Title: Danio rerio aifm1, Apoptosis-inducing factor 1, mitochondrial

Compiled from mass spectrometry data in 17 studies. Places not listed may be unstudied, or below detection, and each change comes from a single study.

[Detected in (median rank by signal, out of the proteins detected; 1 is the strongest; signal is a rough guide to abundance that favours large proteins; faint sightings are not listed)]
- ventricle  no. 82 of 5000 (1 study)
- sperm  no. 110 of 4700 (1 study)
- atrium  no. 130 of 5300 (1 study)
- gut  no. 62 of 480 (1 study)
- heart atrium  no. 83 of 830 (1 study)
- heart  no. 160 of 1200 (1 study)
- liver  no. 330 of 3000 (2 studies, 280 to 380)
- testis  no. 240 of 1100 (1 study)
- heart ventricle  no. 150 of 440 (1 study)
- PAC2 cells  no. 620 of 6400 (1 study)
- larva  no. 670 of 3700 (2 studies, 650 to 690)
- larval trunk  no. 840 of 5700 (1 study)
- embryo  no. 800 of 4600 (2 studies, 410 to 1200)
- eye  no. 820 of 2700 (1 study)
- endothelial cells  no. 860 of 2000 (1 study)

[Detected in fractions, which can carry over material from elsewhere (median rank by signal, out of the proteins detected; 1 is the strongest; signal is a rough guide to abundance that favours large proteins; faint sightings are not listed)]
- retina photoreceptors, outer segments  no. 100 of 1000 (1 study)
- skeletal muscle, mitochondria  no. 160 of 1100 (1 study)